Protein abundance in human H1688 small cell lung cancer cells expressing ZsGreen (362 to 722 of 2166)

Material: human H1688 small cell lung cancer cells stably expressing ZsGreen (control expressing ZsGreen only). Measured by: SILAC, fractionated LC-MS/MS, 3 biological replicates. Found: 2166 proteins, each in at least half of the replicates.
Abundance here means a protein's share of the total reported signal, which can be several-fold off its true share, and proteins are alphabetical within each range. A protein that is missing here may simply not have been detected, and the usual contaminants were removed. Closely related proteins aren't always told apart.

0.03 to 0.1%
ABCF1, ATP-binding cassette sub-family F member 1
ANP32A, Acidic leucine-rich nuclear phosphoprotein 32 family member A
ARF1/ARF3, ADP-ribosylation factor 1
ARHGDIA, Rho GDP-dissociation inhibitor 1
ASNS, Asparagine synthetase [glutamine-hydrolyzing]
ATP5PD, ATP synthase peripheral stalk subunit d, mitochondrial
ATP5PO, ATP synthase peripheral stalk subunit OSCP, mitochondrial
CAPN2, Calpain-2 catalytic subunit
CDC37, Hsp90 co-chaperone Cdc37
CKB, Creatine kinase B-type
CLIC4, Chloride intracellular channel protein 4
CRIP2, Cysteine-rich protein 2
CS, Citrate synthase, mitochondrial
CYCS, Cytochrome c
DDX17, Probable ATP-dependent RNA helicase DDX17
DDX6, Probable ATP-dependent RNA helicase DDX6
DNM1L, Dynamin-1-like protein
DYNC1I2, Cytoplasmic dynein 1 intermediate chain 2
ECH1, Delta(3,5)-Delta(2,4)-dienoyl-CoA isomerase, mitochondrial
EIF2S3/EIF2S3B, Eukaryotic translation initiation factor 2 subunit 3
EIF3I, Eukaryotic translation initiation factor 3 subunit I
ELAVL1, ELAV-like protein 1
FAU, Ubiquitin-like FUBI-ribosomal protein eS30 fusion protein
FH, Fumarate hydratase, mitochondrial
GCN1, Stalled ribosome sensor GCN1
GOT1, Aspartate aminotransferase, cytoplasmic
GSTP1, Glutathione S-transferase P
IMMT, MICOS complex subunit MIC60
LAP3, Cytosol aminopeptidase
LUC7L2/FMC1, Putative RNA-binding protein Luc7-like 2
LYAR, Cell growth-regulating nucleolar protein
MAPRE1, Microtubule-associated protein RP/EB family member 1
MCM3, DNA replication licensing factor MCM3
MTHFD2, Bifunctional methylenetetrahydrofolate dehydrogenase/cyclohydrolase, mitochondrial
NOP56, Nucleolar protein 56
OGDH, 2-oxoglutarate dehydrogenase complex component E1
PABPC4, Polyadenylate-binding protein 4
PEPD, Xaa-Pro dipeptidase
PGD, 6-phosphogluconate dehydrogenase, decarboxylating
PPP2R1A, Serine/threonine-protein phosphatase 2A 65 kDa regulatory subunit A alpha isoform
PRPF8, Pre-mRNA-processing-splicing factor 8
PSMA3, Proteasome subunit alpha type-3
PSMA6, Proteasome subunit alpha type-6
PSMB5, Proteasome subunit beta type-5
PSMC2, 26S proteasome regulatory subunit 7
PSMD11, 26S proteasome non-ATPase regulatory subunit 11
PSMD2, 26S proteasome non-ATPase regulatory subunit 2
RAB11B, Ras-related protein Rab-11B
RALY, RNA-binding protein Raly
RBBP7, Histone-binding protein RBBP7
RBM3, RNA-binding protein 3
RCC1, Regulator of chromosome condensation
RPL26, Large ribosomal subunit protein uL24
RPS21, Small ribosomal subunit protein eS21
RPS28, Small ribosomal subunit protein eS28
S100A10, Protein S100-A10
SERPINB6, Serpin B6
SF3B1, Splicing factor 3B subunit 1
SF3B3, Splicing factor 3B subunit 3
SNRNP200, U5 small nuclear ribonucleoprotein 200 kDa helicase
SNRPF, Small nuclear ribonucleoprotein F
TMPO, Lamina-associated polypeptide 2, isoform alpha
TSN, Translin
TWF1, Twinfilin-1
TXNL1, Thioredoxin-like protein 1
UBE2V2/UBE2V1, Ubiquitin-conjugating enzyme E2 variant 2
UBQLN1, Ubiquilin-1
UQCRC1, Cytochrome b-c1 complex subunit 1, mitochondrial
UQCRFS1/UQCRFS1P1, Cytochrome b-c1 complex subunit Rieske, mitochondrial
VAPA, Vesicle-associated membrane protein-associated protein A
ZYX, Zyxin

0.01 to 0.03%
ACAT1, Acetyl-CoA acetyltransferase, mitochondrial
ACAT2, Acetyl-CoA acetyltransferase, cytosolic
ACOT7, Cytosolic acyl coenzyme A thioester hydrolase
ACSL3, Fatty acid CoA ligase Acsl3
ACTR2, Actin-related protein 2
ADH5, Alcohol dehydrogenase class-3
AK2, Adenylate kinase 2, mitochondrial
ALDH18A1, Delta-1-pyrroline-5-carboxylate synthase
ANP32B, Acidic leucine-rich nuclear phosphoprotein 32 family member B
ANXA4, Annexin A4
ANXA6, Annexin A6
AP2B1, AP-2 complex subunit beta
APRT, Adenine phosphoribosyltransferase
ARCN1, Coatomer subunit delta
ARF4, ADP-ribosylation factor 4
ARPC1B, Actin-related protein 2/3 complex subunit 1B
ARPC2, Actin-related protein 2/3 complex subunit 2
ATP1A1, Sodium/potassium-transporting ATPase subunit alpha-1
ATP2A2, Sarcoplasmic/endoplasmic reticulum calcium ATPase 2
ATP5F1C, ATP synthase F(1) complex subunit gamma, mitochondrial
ATP5F1D, ATP synthase F(1) complex subunit delta, mitochondrial
ATP5PB, ATP synthase peripheral stalk subunit b, mitochondrial
ATP5PF, ATP synthase peripheral stalk subunit F6, mitochondrial
BAG6, Large proline-rich protein BAG6
BCLAF1, Bcl-2-associated transcription factor 1
BOLA2, BolA-like protein 2
BRIX1, Ribosome biogenesis protein BRX1 homolog
BSG, Basigin
BTF3, Transcription factor BTF3
BUB3, Mitotic checkpoint protein BUB3
C1QBP, Complement component 1 Q subcomponent-binding protein, mitochondrial
CAD, Multifunctional protein CAD
CAND1, Cullin-associated NEDD8-dissociated protein 1
CAPRIN1, Caprin-1
CAPZB, F-actin-capping protein subunit beta
CAST, Calpastatin
CAVIN1, Caveolae-associated protein 1
CBR1, Carbonyl reductase [NADPH] 1
CBX3, Chromobox protein homolog 3
CBX5, Chromobox protein homolog 5
CDK1, Cyclin-dependent kinase 1
CHCHD3, MICOS complex subunit MIC19
CLTA, Clathrin light chain A
COPA, Coatomer subunit alpha
COPB1, Coatomer subunit beta
CORO1C, Coronin-1C
COX2, Cytochrome c oxidase subunit 2
COX4I1, Cytochrome c oxidase subunit 4 isoform 1, mitochondrial
CPNE3, Copine-3
CSNK2B, Casein kinase II subunit beta
CTPS1, CTP synthase 1
CTTN, Src substrate cortactin
CYB5R3, NADH-cytochrome b5 reductase 3
DBN1, Drebrin
DCTN2, Dynactin subunit 2
DDB1, DNA damage-binding protein 1
DDOST, Dolichyl-diphosphooligosaccharide--protein glycosyltransferase 48 kDa subunit
DDT/DDTL, D-dopachrome decarboxylase
DDX46, Probable ATP-dependent RNA helicase DDX46
DECR1, 2,4-dienoyl-CoA reductase [(3E)-enoyl-CoA-producing], mitochondrial
DEK, Protein DEK
DHX15, ATP-dependent RNA helicase DHX15
DKFZp686M0430, Uncharacterized protein DKFZp686M0430
DLST, Dihydrolipoyllysine-residue succinyltransferase component of 2-oxoglutarate dehydrogenase complex, mitochondrial
DNAJA1, DnaJ homolog subfamily A member 1
DSTN, Destrin
DUT, Deoxyuridine 5'-triphosphate nucleotidohydrolase, mitochondrial
DYNLL1, Dynein light chain 1, cytoplasmic
ECHS1, Enoyl-CoA hydratase, mitochondrial
EDF1, Endothelial differentiation-related factor 1
EEF1A2, Elongation factor 1-alpha 2
EFTUD2, 116 kDa U5 small nuclear ribonucleoprotein component
EHD1, EH domain-containing protein 1
EIF1AX/EIF1AY, Eukaryotic translation initiation factor 1A, X-chromosomal
EIF1B, Eukaryotic translation initiation factor 1b
EIF3D, Eukaryotic translation initiation factor 3 subunit D
EIF3E, Eukaryotic translation initiation factor 3 subunit E
EIF3F, Eukaryotic translation initiation factor 3 subunit F
EIF4A3, Eukaryotic initiation factor 4A-III
EIF4B, Eukaryotic translation initiation factor 4B
EIF4G2, Eukaryotic translation initiation factor 4 gamma 2
ELOB, Elongin-B
EMD, Emerin
ERH, Enhancer of rudimentary homolog
ERP29, Endoplasmic reticulum resident protein 29
ETF1, Eukaryotic peptide chain release factor subunit 1
ETFA, Electron transfer flavoprotein subunit alpha, mitochondrial
ETFB, Electron transfer flavoprotein subunit beta
EWSR1, RNA-binding protein EWS
FARSB, Phenylalanine--tRNA ligase beta subunit
FDPS, Farnesyl pyrophosphate synthase
FEN1, Flap endonuclease 1
FKBP1A, Peptidyl-prolyl cis-trans isomerase FKBP1A
FKBP3, Peptidyl-prolyl cis-trans isomerase FKBP3
FTSJ3, pre-rRNA 2'-O-ribose RNA methyltransferase FTSJ3
GAGE2E/GAGE12I/GAGE12G/…, G antigen 2E
GAGE6/GAGE5, G antigen 6
GATD3, Glutamine amidotransferase-like class 1 domain-containing protein 3, mitochondrial
GLRX3, Glutaredoxin-3
GMPS, GMP synthase [glutamine-hydrolyzing]
GSPT1, Eukaryotic peptide chain release factor GTP-binding subunit ERF3A
HADHB, Trifunctional enzyme subunit beta, mitochondrial
HDGFL2, Hepatoma-derived growth factor-related protein 2
HDLBP, Vigilin
HNRNPDL, Heterogeneous nuclear ribonucleoprotein D-like
HNRNPR, Heterogeneous nuclear ribonucleoprotein R
HNRNPUL2, Heterogeneous nuclear ribonucleoprotein U-like protein 2
IGF2BP3, Insulin-like growth factor 2 mRNA-binding protein 3
IMPA1, Inositol monophosphatase 1
IPO5, Importin-5
ITGB1, Integrin beta-1
JPT1, Jupiter microtubule associated homolog 1
KHDRBS1, KH domain-containing, RNA-binding, signal transduction-associated protein 1
KIF5B, Kinesin-1 heavy chain
KLC1, Kinesin light chain 1
KPNA2, Importin subunit alpha-1
KPNA4, Importin subunit alpha-3
LARP1, La-related protein 1
LARS1, Leucine--tRNA ligase, cytoplasmic
LETM1, Mitochondrial proton/calcium exchanger protein
LIMA1, LIM domain and actin-binding protein 1
LMAN1, Protein ERGIC-53
LMAN2, Vesicular integral-membrane protein VIP36
LMNB2, Lamin-B2
LTA4H, Leukotriene A-4 hydrolase
MACROH2A1, Core histone macro-H2A.1
MCM2, DNA replication licensing factor MCM2
MCM4, DNA replication licensing factor MCM4
MCM5, DNA replication licensing factor MCM5
MCM6, DNA replication licensing factor MCM6
METAP2, Methionine aminopeptidase 2
MTAP, S-methyl-5'-thioadenosine phosphorylase
MVP, Major vault protein
MYH10, Myosin-10
MYL12A/MYL12B/MYL9, Myosin regulatory light chain 12A
NANS, N-acetylneuraminate-9-phosphate synthase
NASP, Nuclear autoantigenic sperm protein
NDUFS1, NADH-ubiquinone oxidoreductase 75 kDa subunit, mitochondrial
NOLC1, Nucleolar and coiled-body phosphoprotein 1
NOP2, 28S rRNA (cytosine(4447)-C(5))-methyltransferase
NPC2, NPC intracellular cholesterol transporter 2
NQO1, NAD(P)H dehydrogenase [quinone] 1
NSFL1C, NSFL1 cofactor p47
NT5E, 5'-nucleotidase
NUCKS1, Nuclear ubiquitous casein and cyclin-dependent kinase substrate 1
NUDT21, Cleavage and polyadenylation specificity factor subunit 5
NUMA1, Nuclear mitotic apparatus protein 1
NUTF2, Nuclear transport factor 2
OLA1, Obg-like ATPase 1
OTUB1, Ubiquitin thioesterase OTUB1
PAFAH1B2, Platelet-activating factor acetylhydrolase IB subunit alpha2
PAFAH1B3, Platelet-activating factor acetylhydrolase IB subunit alpha1
PAICS, Bifunctional phosphoribosylaminoimidazole carboxylase/phosphoribosylaminoimidazole succinocarboxamide synthetase
PAK2, Serine/threonine-protein kinase PAK 2
PARP1, Poly [ADP-ribose] polymerase 1
PCMT1, Protein-L-isoaspartate(D-aspartate) O-methyltransferase
PCNA, Proliferating cell nuclear antigen
PDAP1, 28 kDa heat- and acid-stable phosphoprotein
PDCD6IP, Programmed cell death 6-interacting protein
PDHA1, Pyruvate dehydrogenase E1 component subunit alpha, somatic form, mitochondrial
PDHB, Pyruvate dehydrogenase E1 component subunit beta, mitochondrial
PEA15, Astrocytic phosphoprotein PEA-15
PFDN2, Prefoldin subunit 2
PFKP, ATP-dependent 6-phosphofructokinase, platelet type
PGLS, 6-phosphogluconolactonase
PGRMC1, Membrane-associated progesterone receptor component 1
PLS3, Plastin-3
PNN, Pinin
PNP, Purine nucleoside phosphorylase
PPA1, Inorganic pyrophosphatase
PPIL1, Peptidyl-prolyl cis-trans isomerase-like 1
PPP4C, Serine/threonine-protein phosphatase 4 catalytic subunit
PRDX3, Thioredoxin-dependent peroxide reductase, mitochondrial
PRDX5, Peroxiredoxin-5, mitochondrial
PRPS1, Ribose-phosphate pyrophosphokinase 1
PSMA2, Proteasome subunit alpha type-2
PSMA4, Proteasome subunit alpha type-4
PSMB1, Proteasome subunit beta type-1
PSMB6, Proteasome subunit beta type-6
PSMB7, Proteasome subunit beta type-7
PSMC1, 26S proteasome regulatory subunit 4
PSMC3, 26S proteasome regulatory subunit 6A
PSMC4, 26S proteasome regulatory subunit 6B
PSMC5, 26S proteasome regulatory subunit 8
PSMD1, 26S proteasome non-ATPase regulatory subunit 1
PSMD3, 26S proteasome non-ATPase regulatory subunit 3
PSMD6, 26S proteasome non-ATPase regulatory subunit 6
PTMS, Parathymosin
RAB10, Ras-related protein Rab-10
RAB1B/RAB1C, Ras-related protein Rab-1B
RAB2A/RAB2B, Ras-related protein Rab-2A
RAB6B/RAB6A, Ras-related protein Rab-6B
RAB7A, Ras-related protein Rab-7a
RAC1/RAC3/RAC2, Ras-related C3 botulinum toxin substrate 1
RAD23B, UV excision repair protein RAD23 homolog B
RAP1B, Ras-related protein Rap-1b
RBBP4, Histone-binding protein RBBP4
RBM14, RNA-binding protein 14
RBM25, RNA-binding protein 25
RDH11, Retinol dehydrogenase 11
RHOA, Transforming protein RhoA
RNH1, Ribonuclease inhibitor
RPL18A, Large ribosomal subunit protein eL20
RPL29, Large ribosomal subunit protein eL29
RPL32, Large ribosomal subunit protein eL32
RPL34, Large ribosomal subunit protein eL34
RPL35, Large ribosomal subunit protein uL29
RPL35A, Large ribosomal subunit protein eL33
RPN2, Dolichyl-diphosphooligosaccharide--protein glycosyltransferase subunit 2
RPS10/RPS10P5, Small ribosomal subunit protein eS10
RPS15, Small ribosomal subunit protein uS19
RPS23, Small ribosomal subunit protein uS12
RPS24, Small ribosomal subunit protein eS24
RPS26/RPS26P11, Small ribosomal subunit protein eS26
RPS29, Small ribosomal subunit protein uS14
RTCB, RNA-splicing ligase RtcB homolog
S100A13, Protein S100-A13
SAFB, Scaffold attachment factor B1
SAR1A, Small COPII coat GTPase SAR1A
SARNP, SAP domain-containing ribonucleoprotein
SEPTIN2, Septin-2
SEPTIN7, Septin-7
SEPTIN9, Septin-9
SF1, Splicing factor 1
SF3A1, Splicing factor 3A subunit 1
SH3BGRL3, SH3 domain-binding glutamic acid-rich-like protein 3
SHMT2, Serine hydroxymethyltransferase, mitochondrial
SKP1, S-phase kinase-associated protein 1
SLC25A5, ADP/ATP translocase 2
SLC7A5, Large neutral amino acids transporter small subunit 1
SLIRP, SRA stem-loop-interacting RNA-binding protein, mitochondrial
SNRNP40, U5 small nuclear ribonucleoprotein 40 kDa protein
SNRPB/SNRPN, Small nuclear ribonucleoprotein-associated proteins B and B'
SNRPD1, Small nuclear ribonucleoprotein Sm D1
SNRPE, Small nuclear ribonucleoprotein E
SNU13, NHP2-like protein 1
SPTAN1, Spectrin alpha chain, non-erythrocytic 1
SPTBN1, Spectrin beta chain, non-erythrocytic 1
SRI, Sorcin
SRP14, Signal recognition particle 14 kDa protein
SRP9, Signal recognition particle 9 kDa protein
SRRM2, Serine/arginine repetitive matrix protein 2
SRRT, Serrate RNA effector molecule homolog
SRSF2, Serine/arginine-rich splicing factor 2
SRSF3, Serine/arginine-rich splicing factor 3
SRSF6, Serine/arginine-rich splicing factor 6
SRSF7, Serine/arginine-rich splicing factor 7
SRSF9, Serine/arginine-rich splicing factor 9
STOML2, Stomatin-like protein 2, mitochondrial
STRAP, Serine-threonine kinase receptor-associated protein
SUB1, Activated RNA polymerase II transcriptional coactivator p15
SUMO2/SUMO4/SUMO3, Small ubiquitin-related modifier 2
SUPT16H, FACT complex subunit SPT16
SUPT5H, Transcription elongation factor SPT5
TALDO1, Transaldolase
TARDBP, TAR DNA-binding protein 43
TARS1, Threonine--tRNA ligase 1, cytoplasmic
TCEA1, Transcription elongation factor A protein 1
TCOF1, Treacle protein
TFG, Protein TFG
THRAP3, Thyroid hormone receptor-associated protein 3
TIMM50, Mitochondrial import inner membrane translocase subunit TIM50
TMED2, Transmembrane emp24 domain-containing protein 2
TMEM205, Transmembrane protein 205
TMEM33, Transmembrane protein 33
TOMM22, Mitochondrial import receptor subunit TOM22 homolog
TOP1, DNA topoisomerase 1
TPD52L2, Tumor protein D54
TPM1, Tropomyosin alpha-1 chain
TPM2, Tropomyosin beta chain
TPR, Nucleoprotein TPR
TRA2B, Transformer-2 protein homolog beta
TRAP1, Heat shock protein 75 kDa, mitochondrial
TUBA1C, Tubulin alpha-1C chain
TUBB2B, Tubulin beta-2B chain
TXNDC5, Thioredoxin domain-containing protein 5
U2AF1, Splicing factor U2AF 35 kDa subunit
U2AF2, Splicing factor U2AF 65 kDa subunit
UBAP2L, Ubiquitin-associated protein 2-like
UBE2L3, Ubiquitin-conjugating enzyme E2 L3
UBE2N, Ubiquitin-conjugating enzyme E2 N
UGDH, UDP-glucose 6-dehydrogenase
UQCRC2, Cytochrome b-c1 complex subunit 2, mitochondrial
USP5, Ubiquitin carboxyl-terminal hydrolase 5
VAT1, Synaptic vesicle membrane protein VAT-1 homolog
VDAC3, Non-selective voltage-gated ion channel VDAC3
VPS35, Vacuolar protein sorting-associated protein 35
XPO1, Exportin-1
XPO5, Exportin-5
YWHAH, 14-3-3 protein eta